Rattus norvegicus Coro2b, Coronin

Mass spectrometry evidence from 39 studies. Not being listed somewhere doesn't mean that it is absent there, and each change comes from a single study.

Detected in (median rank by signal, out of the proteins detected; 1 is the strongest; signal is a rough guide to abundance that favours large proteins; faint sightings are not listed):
- glomerulus  #560 of 6200 (1 study)
- cerebellum molecular layer  #530 of 5100 (1 study)
- cerebellar white matter  #770 of 4900 (1 study)
- medial prefrontal cortex  #870 of 4500 (1 study)
- nucleus accumbens  #1000 of 5900 (2 studies, 940 to 1100)
- hippocampus  #1200 of 4200 (10 studies, middle half 1000 to 1300)
- neocortex  #1100 of 3300 (1 study)
- frontal cortex  #1400 of 5800 (2 studies, 1100 to 1700)
- medial amygdala  #1300 of 4500 (1 study)
- kidney tubules  #1600 of 5900 (1 study)
- neurointermediate lobe of pituitary  #1900 of 7400 (2 studies, 1000 to 2700)
- brain  #1300 of 3300 (5 studies, 920 to 2200)
- ependymal cells  #790 of 1100 (1 study)
- trigeminal ganglion  #1700 of 4800 (1 study)
- cortical neurons  #2100 of 4700 (1 study)
- spinal cord  #2500 of 6700 (2 studies, 2500 to 2600)
- thymus  #2100 of 3800 (1 study)
- lung  #3200 of 7600 (2 studies, 3000 to 3300)
- INS-1 cells  #2800 of 5000 (1 study)
- PC12 cells  #2500 of 3900 (1 study)
- INS-1E cells  #4500 of 10000 (1 study)
- heart  #3900 of 6700 (1 study)
- kidney  #4400 of 7600 (2 studies, 4300 to 4400)
- bone marrow mesenchymal stromal cells  #4700 of 7300 (1 study)

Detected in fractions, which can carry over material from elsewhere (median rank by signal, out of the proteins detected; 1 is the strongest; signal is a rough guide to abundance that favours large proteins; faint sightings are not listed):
- INS-1E cells, nucleus  #730 of 9300 (1 study)
- brain, synaptic vesicles  #610 of 3200 (1 study)
- frontal cortex, synaptosomes  #1100 of 6700 (1 study)

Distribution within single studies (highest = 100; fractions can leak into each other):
- fractions of INS-1E cells: nucleus 100, cytoplasm 11, whole 5, membranes 3

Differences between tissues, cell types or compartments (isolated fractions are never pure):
- synaptic vesicle fraction vs synaptosome fraction — Rattus norvegicus brain — 5.9-fold lower (n=3)
- brain vs liver — Rattus norvegicus — quantified only in brain (n=3)
- cytoplasm vs total lysate — Rattus norvegicus INS-1E cells — 1.6-fold higher (n=3)
- membrane fraction vs total lysate — Rattus norvegicus INS-1E cells — 1.9-fold lower (n=3)
- nucleus vs total lysate — Rattus norvegicus INS-1E cells — 19-fold higher (n=3)
- tubules vs glomeruli, after ex vivo perifusion — Rattus norvegicus — 7.2-fold lower (n=3)